# Plasmodium falciparum PF3D7_1403000 Uncharacterized protein

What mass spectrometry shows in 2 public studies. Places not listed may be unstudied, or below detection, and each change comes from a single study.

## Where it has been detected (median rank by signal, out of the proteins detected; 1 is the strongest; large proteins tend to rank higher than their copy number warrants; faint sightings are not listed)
* stage V gametocytes  rank 1400 of 2300 (1 study)

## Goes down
* GID1 knockout vs wild type — Plasmodium falciparum parasites in cultured human red blood cells, whole cell lysate — 1.5x (n=5)
* GID2 knockout vs wild type — Plasmodium falciparum parasites in cultured human red blood cells, whole cell lysate — 1.7x (n=5)
* DPL deletion vs wild type, day 6 — Plasmodium falciparum IGP2 gametocytes in cultured human red blood cells — 2.4x (n=4)
* DPL deletion vs wild type, day 9 — Plasmodium falciparum IGP2 gametocytes in cultured human red blood cells — 4.5x (n=4)
* DPL deletion vs wild type, day 12 — Plasmodium falciparum IGP2 gametocytes in cultured human red blood cells — 4.7x (n=4)